**At1g16810 – (thale cress) hypothetical protein, Arabidopsis thaliana**

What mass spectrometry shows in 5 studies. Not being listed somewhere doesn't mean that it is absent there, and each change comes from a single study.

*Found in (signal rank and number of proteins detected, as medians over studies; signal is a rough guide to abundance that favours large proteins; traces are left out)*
- seedling  #2800 of 5800 (3 studies, 1000 to 4200)

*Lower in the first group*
- 72 h white light vs 0 h (etiolated), in whole seedlings of Arabidopsis thaliana Col-0 grown 3 days in the dark: 1.9× (n=3)
- carbon starvation vs control with carbon, in Arabidopsis thaliana Col-0 plants: 2.5× (n=4)
- carbon starvation vs control with carbon, in atg5 knockout, in Arabidopsis thaliana plants: 2.1× (n=4)
- carbon starvation vs control with carbon, in atg8 nine-gene mutant, in Arabidopsis thaliana plants: quantified only in atg8 control (n=4)

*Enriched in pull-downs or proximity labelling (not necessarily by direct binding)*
- histone H2B-TurboID pull-down vs nuclear TurboID-YFP control, in biotin-labelled streptavidin pull-downs from transgenic Arabidopsis thaliana seedlings expressing nuclear TurboID-YFP: 2.7× (n=3)